Homo sapiens Group 3 secretory phospholipase A2 (PLA2G3) [Q9NZ20]

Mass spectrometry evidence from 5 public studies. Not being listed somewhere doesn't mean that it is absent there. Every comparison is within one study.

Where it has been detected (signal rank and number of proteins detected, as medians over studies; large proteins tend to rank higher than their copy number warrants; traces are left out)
* blastocyst: rank 2400 of 5800 (1 study)
* germinal vesicle oocytes: rank 2500 of 6000 (1 study)
* 2-cell embryo: rank 2700 of 6100 (1 study)

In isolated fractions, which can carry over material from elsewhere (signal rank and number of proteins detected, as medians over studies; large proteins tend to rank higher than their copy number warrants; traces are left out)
* Man-13 embryonic stem cells, culture medium: rank 580 of 2300 (1 study)

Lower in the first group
* PeS-9 (4 µM, 48 h) vs DMSO vehicle [human 22Rv1 prostate cancer cells]: 1.9× (n=3)
* induced hepatocytes vs iPSCs, both control [induced hepatocytes differentiated from human iPSCs in culture vs human induced pluripotent stem cells]: quantified only in iPSC control (n=5)
* day 3 of neuronal differentiation vs undifferentiated iPSCs [human KOLF2.1J iPSCs differentiated into neurons in culture]: 6× (n=5)
* day 7 of neuronal differentiation vs undifferentiated iPSCs [human KOLF2.1J iPSCs differentiated into neurons in culture]: quantified only in day 0 (n=5)
* day 10 of neuronal differentiation vs undifferentiated iPSCs [human KOLF2.1J iPSCs differentiated into neurons in culture]: quantified only in day 0 (n=5)
* day 14 of neuronal differentiation vs undifferentiated iPSCs [human KOLF2.1J iPSCs differentiated into neurons in culture]: quantified only in day 0 (n=5); this study has 2 more such comparisons